Homo sapiens TMSB4X, Thymosin beta-4 (entries 1 to 263 of 1052)

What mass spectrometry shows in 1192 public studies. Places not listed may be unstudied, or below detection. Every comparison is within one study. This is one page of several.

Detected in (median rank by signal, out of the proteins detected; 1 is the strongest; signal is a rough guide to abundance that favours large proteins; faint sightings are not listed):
SU-DIPGXIII cells  no. 1 of 2600 (1 study)
BT40 cells  no. 2 of 4600 (1 study)
telencephalic organoids  no. 4 of 5900 (1 study)
lung microvascular endothelial cells  no. 4 of 4600 (1 study)
HMy2.C1R cells  no. 6 of 7700 (1 study)
menstrual blood-derived mesenchymal stem cells  no. 3 of 1300 (1 study)
double-positive cells  no. 8 of 5800 (1 study)
skeletal muscle interstitial fluid  no. 3 of 380 (1 study)
melanoma tumor  no. 8 of 2700 (1 study)
neurons  no. 12 of 5800 (1 study)
amygdala  no. 7 of 1700 (1 study)
KARPAS-45 cells  no. 11 of 3400 (1 study)
HSB-2 cells  no. 11 of 3300 (1 study)
circulating osteoprogenitor cells  no. 12 of 2900 (1 study)
jejunum  no. 3 of 160 (1 study)
conventional CD4+ T cells  no. 13 of 3000 (1 study)
OCI cells  no. 13 of 2900 (1 study)
MOLT-16 cells  no. 15 of 3400 (1 study)
articular chondrocytes  no. 7 of 730 (1 study)
KGN cells  no. 17 of 4100 (3 studies, 7 to 60)
lung endothelial cells  no. 26 of 8500 (1 study)
2-cell embryo  no. 22 of 6100 (1 study)
CD3+ T cells  no. 16 of 3100 (1 study)
regulatory T cells  no. 16 of 3100 (1 study)
bone marrow mesenchymal progenitor cells  no. 17 of 3500 (1 study)
CD8+ T cells  no. 13 of 2000 (4 studies, 8 to 240)
microglia  no. 25 of 7200 (1 study)
ALL-SIL cells  no. 17 of 3300 (1 study)
aortic endothelial cells  no. 24 of 6100 (2 studies, 9 to 38)
cardiac endothelial cells  no. 28 of 8400 (1 study)
blood outgrowth endothelial cells  no. 28 of 8300 (1 study)
OPM-2 cells  no. 30 of 8100 (1 study)
PEER cells  no. 20 of 3400 (1 study)
Mono-Mac-6 cells  no. 27 of 6000 (1 study)
endometrial stromal cells  no. 13 of 1300 (1 study)
kidney endothelial cells  no. 34 of 8500 (1 study)
liver endothelial cells  no. 35 of 8400 (1 study)
SUIT-2 cells  no. 18 of 2300 (2 studies, 9 to 28)
LP-1 cells  no. 35 of 8100 (1 study)
blastocyst  no. 30 of 5800 (1 study)
Mast97 cells  no. 37 of 8700 (1 study)
P12-ICHIKAWA cells  no. 23 of 3300 (1 study)
frontal lobe  no. 23 of 3000 (1 study)
germinal vesicle oocytes  no. 33 of 6000 (1 study)
neural stem cell spheroids  no. 22 of 2600 (1 study)
skin organoid epidermis  no. 36 of 7100 (1 study)
brain endothelial cells  no. 40 of 8500 (1 study)
NLF cells  no. 27 of 3600 (1 study)
CFPAC-1 cells  no. 22 of 2200 (2 studies, 16 to 27)
EBC-1 cells  no. 32 of 5000 (2 studies, 13 to 52)
olfactory neuroepithelial cells  no. 25 of 2900 (1 study)
umbilical cord blood  no. 22 of 2200 (1 study)
ECRF24 cells  no. 28 of 3300 (1 study)
umbilical vein endothelial cells  no. 33 of 4100 (6 studies, 5 to 180)
CD34+ hematopoietic stem/progenitor cells  no. 43 of 7000 (1 study)
bronchoalveolar lavage fluid (Homo sapiens with Severe acute respiratory syndrome coronavirus 2)  no. 14 of 720 (1 study)
OE33 cells  no. 32 of 3700 (1 study)
LOUCY cells  no. 32 of 3600 (1 study)
KKU-100 cells  no. 6 of 130 (1 study)
MAST109 cells  no. 50 of 8700 (1 study)
ME-1 cells  no. 44 of 5800 (1 study)
IMR-32 cells  no. 33 of 3200 (1 study)
alveolar type 2 epithelial cells  no. 30 of 2600 (1 study)
iPSC-derived neural stem cells (Homo sapiens with Dengue virus)  no. 23 of 1500 (1 study)
A549-ACE2 cells (Homo sapiens with Severe acute respiratory syndrome-related coronavirus)  no. 45 of 5700 (1 study)
bone marrow leukemic blasts  no. 30 of 2200 (1 study)
Hs 766T cells  no. 32 of 2400 (2 studies, 29 to 35)
differentiated SH-SY5Y cells  no. 24 of 1300 (1 study)
SIG-M5 cells  no. 51 of 5800 (1 study)
iPSC-derived neural stem cells  no. 26 of 1500 (1 study)
SKM-1 cells  no. 53 of 6000 (1 study)
tumor interstitial fluid  no. 26 of 1400 (2 studies, 19 to 32)
epithelial cells  no. 37 of 2900 (1 study)
HL-60 cells  no. 51 of 5400 (3 studies, 20 to 160)
EA.hy926 cells  no. 62 of 7900 (2 studies, 43 to 81)
SD-1 cells  no. 53 of 5700 (1 study)
endothelial colony forming cells  no. 66 of 8300 (1 study)
oral squamous cell carcinoma tissue  no. 30 of 1700 (1 study)
high-grade glioma  no. 43 of 3500 (2 studies, 41 to 45)
NT2-D1 cells  no. 52 of 4800 (1 study)
CCRF-CEM cells  no. 46 of 3600 (1 study)
SK-N-SH cells (Homo sapiens with Severe acute respiratory syndrome coronavirus 2)  no. 52 of 4600 (1 study)
myotubes  no. 39 of 2500 (1 study)
PL-21 cells  no. 59 of 5700 (1 study)
PL45 cells  no. 39 of 2500 (1 study)
MIA PaCa-2 cells  no. 57 of 5100 (11 studies, middle half 30 to 290)
OVSAHO cells  no. 57 of 5000 (1 study)
duodenum  no. 30 of 1300 (2 studies, 9 to 51)
mobilized peripheral blood CD34+ cells  no. 76 of 8300 (1 study)
neutrophils  no. 46 of 2900 (5 studies, 6 to 610)
peripheral blood leukocytes  no. 55 of 4100 (1 study)
adipose-derived stem cells  no. 48 of 3100 (1 study)
iPSC-derived midbrain dopaminergic neurons  no. 72 of 6800 (2 studies, 61 to 82)
HK-2 cells (Homo sapiens with Severe acute respiratory syndrome coronavirus 2)  no. 58 of 4300 (1 study)
lung tumor  no. 65 of 5300 (2 studies, 34 to 96)
HPAC cells  no. 44 of 2400 (3 studies, 37 to 150)
naive T cells  no. 66 of 5400 (1 study)
SUP-T1 cells  no. 48 of 2700 (2 studies, 30 to 66)
dental plaque (microbial community with Homo sapiens)  no. 46 of 2500 (1 study)
HMEC-1 cells  no. 54 of 3300 (1 study)
MM6 cells  no. 72 of 5900 (1 study)
epidermal keratinocytes  no. 34 of 1300 (1 study)
OVCAR-8 cells  no. 74 of 6000 (1 study)
lung  no. 53 of 3100 (9 studies, middle half 22 to 170)
visceral adipose tissue  no. 38 of 1600 (1 study)
blood platelets  no. 55 of 3200 (3 studies, 11 to 160)
cortical neurons  no. 45 of 2200 (1 study)
HGEK-16 gingival keratinocytes  no. 54 of 3100 (1 study)
leukocytes  no. 29 of 880 (1 study)
PLB-985 cells  no. 76 of 5900 (1 study)
ACHN cells  no. 58 of 3400 (1 study)
inner foreskin  no. 24 of 580 (1 study)
platelets  no. 56 of 3100 (7 studies, 10 to 1200)
AC16 cells  no. 81 of 6500 (2 studies, 38 to 120)
SK-OV-3 cells  no. 65 of 3900 (5 studies, 28 to 2400)
thymus  no. 58 of 3100 (1 study)
CD4+CCR6+ T cells  no. 74 of 5000 (1 study)
monocyte-derived macrophages  no. 74 of 5000 (8 studies, middle half 31 to 180)
HGEK-16 gingival keratinocytes (Homo sapiens with Aggregatibacter actinomycetemcomitans)  no. 61 of 3300 (1 study)
ileal organoid cells  no. 5 of 22 (1 study)
subcutaneous adipose tissue  no. 64 of 3600 (2 studies, 55 to 74)
brain microvascular endothelial cells  no. 75 of 4900 (5 studies, 60 to 750)
KG-1a cells  no. 85 of 6000 (1 study)
DKFZ-BT40 cells  no. 83 of 5600 (1 study)
MM.1S cells  no. 85 of 5900 (7 studies, 41 to 4700)
RS4;11 cells  no. 85 of 5800 (1 study)
HPB-ALL cells  no. 64 of 3200 (1 study)
SK-MEL-239 cells  no. 77 of 4700 (1 study)
luminal progenitor cells  no. 86 of 5800 (1 study)
SK-N-SH cells (Homo sapiens with West Nile virus)  no. 64 of 3200 (1 study)
SK-N-SH cells (Homo sapiens with Japanese encephalitis virus)  no. 64 of 3200 (1 study)
HPDE cells  no. 57 of 2500 (1 study)
iPSC-derived neural stem cells (Homo sapiens with Zika virus)  no. 44 of 1500 (1 study)
CaOV3 cells  no. 81 of 5000 (1 study)
HGEK-16 gingival keratinocytes (Homo sapiens with Aggregatibacter aphrophilus)  no. 66 of 3300 (1 study)
A1847 cells  no. 77 of 4400 (1 study)
activated CD4+ T cells  no. 69 of 3400 (1 study)
HGEK-16 gingival keratinocytes (Homo sapiens with Aggregatibacter aphrophilus with Aggregatibacter actinomycetemcomitans)  no. 68 of 3300 (1 study)
bone marrow mesenchymal stromal cells  no. 91 of 5800 (1 study)
KCNR cells  no. 110 of 8700 (1 study)
induced regulatory T cells  no. 71 of 3500 (1 study)
HepaRG cells  no. 57 of 2200 (3 studies, 48 to 950)
LN-229 cells  no. 40 of 1100 (1 study)
nasal secretions  no. 46 of 1400 (1 study)
bronchoalveolar lavage fluid  no. 53 of 1800 (3 studies, 31 to 610)
pancreatic islets  no. 74 of 3600 (3 studies, 15 to 1500)
low-density neutrophils  no. 71 of 3200 (1 study)
peripheral blood mononuclear cells  no. 97 of 5900 (3 studies, 7 to 680)
tumor-associated macrophages  no. 88 of 4700 (2 studies, 63 to 110)
tear fluid and conjunctival cells  no. 43 of 1100 (1 study)
ocular surface  no. 52 of 1600 (1 study)
monocytes  no. 71 of 3000 (3 studies, 6 to 1300)
myoblasts  no. 76 of 3400 (1 study)
QH cells  no. 78 of 3500 (1 study)
Panc-1 cells  no. 98 of 5600 (8 studies, middle half 55 to 240)
glioblastoma tumor  no. 74 of 3100 (1 study)
myoblasts (Homo sapiens with Zika virus)  no. 76 of 3300 (1 study)
KURAMOCHI cells  no. 95 of 5100 (1 study)
CuFi-5 cells  no. 81 of 3700 (1 study)
ovarian tumor  no. 120 of 8100 (2 studies, 33 to 210)
Caki-1 cells  no. 64 of 2200 (3 studies, 21 to 860)
iPSC-derived retinal pigment epithelium  no. 120 of 7600 (1 study)
kidney organoids  no. 82 of 3500 (1 study)
U1 cells (Homo sapiens with Human immunodeficiency virus 1)  no. 110 of 6400 (1 study)
colon goblet cells  no. 120 of 6800 (1 study)
leukemic stem/progenitor cells  no. 120 of 7800 (1 study)
thyroid gland  no. 90 of 4000 (3 studies, 83 to 100)
Capan-2 cells  no. 71 of 2400 (3 studies, 43 to 140)
SK-N-SH cells  no. 84 of 3300 (1 study)
ML-2 cells  no. 110 of 5800 (1 study)
outer foreskin  no. 37 of 600 (1 study)
KMS-34 cells  no. 100 of 4700 (1 study)
brown adipocytes  no. 84 of 3100 (1 study)
Jurkat cells  no. 99 of 4200 (18 studies, middle half 27 to 280)
NBL-S cells  no. 96 of 3900 (1 study)
synovial fibroblasts  no. 99 of 4100 (2 studies, 56 to 140)
intermediate monocytes  no. 100 of 4100 (1 study)
Caki-2 cells  no. 90 of 3300 (1 study)
OCI-AML5 cells  no. 120 of 5900 (1 study)
colorectal tumor  no. 100 of 4000 (5 studies, 29 to 480)
duodenal organoid cells  no. 8 of 23 (1 study)
tonsil  no. 100 of 3600 (2 studies, 18 to 180)
EOL-1 cells  no. 130 of 5900 (1 study)
Burkitt lymphoma tumor  no. 120 of 4900 (1 study)
skin tumor  no. 39 of 530 (1 study)
PC-3 cells  no. 140 of 6300 (4 studies, 31 to 1200)
Hs68 cells  no. 58 of 1200 (1 study)
dental pulp stem cells  no. 110 of 4400 (1 study)
T-ALL cells  no. 120 of 4800 (2 studies, 15 to 230)
IGROV1 cells  no. 130 of 5200 (1 study)
granulosa cells  no. 97 of 3100 (2 studies, 77 to 120)
lentoid bodies  no. 160 of 8700 (1 study)
pancreatic tumor  no. 89 of 2600 (3 studies, 38 to 1400)
HUVEC-CS cells  no. 140 of 5900 (1 study)
cerebral organoids  no. 130 of 5400 (7 studies, 29 to 3700)
spleen  no. 100 of 3200 (1 study)
lymphoma cell lines  no. 180 of 9100 (1 study)
aortic smooth muscle cells  no. 140 of 5300 (1 study)
dermal fibroblasts  no. 140 of 5700 (8 studies, middle half 59 to 720)
tear fluid  no. 94 of 2400 (7 studies, 40 to 2000)
Ewing sarcoma cells  no. 170 of 7300 (1 study)
MOLM-13 cells  no. 140 of 4800 (4 studies, 70 to 630)
nasal mucosa  no. 98 of 2400 (2 studies)
MRC-5 cells  no. 120 of 3500 (3 studies, 64 to 2400)
HPAF-II cells  no. 130 of 3800 (2 studies, 49 to 200)
AC16 cells (Homo sapiens with Severe acute respiratory syndrome coronavirus 2)  no. 140 of 4400 (1 study)
skin fibroblasts  no. 130 of 4100 (6 studies, 26 to 400)
NB4 cells  no. 150 of 4900 (2 studies, 49 to 240)
H9 embryonic stem cells  no. 140 of 4600 (1 study)
endometrium  no. 130 of 4000 (1 study)
SET-2 cells  no. 160 of 5900 (1 study)
epithelium overlying fibroblastic foci  no. 110 of 2500 (1 study)
Huh7 cells (Homo sapiens with Severe acute respiratory syndrome coronavirus 2)  no. 140 of 4200 (1 study)
SW48 cells  no. 130 of 3400 (1 study)
PSN1 cells  no. 210 of 8900 (1 study)
PANC-1 and stellate cell co-culture  no. 100 of 2200 (1 study)
GAMG cells  no. 190 of 7000 (2 studies, 76 to 300)
U251 cells  no. 160 of 5200 (3 studies, 61 to 1600)
Kasumi-1 cells  no. 170 of 5900 (1 study)
pluripotent stem cell-derived neurons  no. 140 of 4100 (1 study)
saliva  no. 63 of 790 (9 studies, middle half 59 to 150)
SiHa cells (Homo sapiens with Human papillomavirus type 16)  no. 140 of 3900 (1 study)
JHOC-5 cells  no. 160 of 5100 (1 study)
memory T cells  no. 170 of 5500 (1 study)
BJ-5ta cells  no. 180 of 6400 (1 study)
RPMI 8226 cells  no. 160 of 4900 (1 study)
low-grade serous ovarian carcinoma cell lines  no. 180 of 5500 (1 study)
HUVEC  no. 180 of 6000 (7 studies, 36 to 2900)
A2780 cells  no. 190 of 6100 (4 studies, 62 to 1200)
ascending colon  no. 110 of 2300 (1 study)
lateral ganglionic eminence  no. 67 of 770 (1 study)
3D intestinal model  no. 79 of 1100 (1 study)
BE(2)-C cells  no. 140 of 3500 (1 study)
BEAS-2B cells  no. 120 of 2500 (3 studies, 66 to 160)
UT-7 cells  no. 190 of 5900 (1 study)
lung alveoli  no. 100 of 1700 (1 study)
iPSC-derived myoblasts  no. 190 of 5700 (1 study)
pancreatic stellate cells  no. 80 of 1000 (1 study)
SK-N-BE(2)-C cells  no. 170 of 4700 (1 study)
chronic lymphocytic leukemia cells  no. 160 of 3800 (3 studies, 84 to 2000)
KG-1 cells  no. 200 of 6000 (1 study)
hippocampus  no. 160 of 4100 (3 studies, 17 to 900)
THP-1 cells  no. 180 of 5100 (13 studies, middle half 48 to 330)
thrombus  no. 130 of 2300 (1 study)
CD4+ T cells  no. 140 of 2700 (5 studies, 8 to 3200)
DKFZ-BT66 cells  no. 200 of 5700 (1 study)
LN-18 cells  no. 130 of 2300 (1 study)
3D intestinal model (Homo sapiens with Entamoeba histolytica)  no. 94 of 1200 (1 study)
cholangiocytes  no. 230 of 7500 (1 study)
paraganglioma  no. 160 of 3500 (1 study)
K cells  no. 13 of 23 (1 study)
bone marrow plasma cells  no. 170 of 3900 (1 study)
A549 cells (Homo sapiens with Severe acute respiratory syndrome coronavirus 2)  no. 170 of 4100 (4 studies, 54 to 1800)
colon cancer cells  no. 220 of 6100 (1 study)
OVCAR-3 cells  no. 240 of 7300 (3 studies, 30 to 1300)
esophagus  no. 210 of 5800 (3 studies, 38 to 2400)
BxPC-3 cells  no. 160 of 3300 (3 studies, 55 to 160)
LGG275 astrocytoma cells  no. 200 of 5300 (1 study)
medial ganglionic eminence  no. 78 of 760 (1 study)
neuroblastoma cells  no. 80 of 800 (1 study)
MV4-11 cells  no. 230 of 6300 (6 studies, 84 to 1300)
colon mucosa  no. 160 of 3300 (3 studies, 61 to 1500)
Huh7 xenograft tumor (Homo sapiens with Mus musculus)  no. 190 of 4400 (1 study)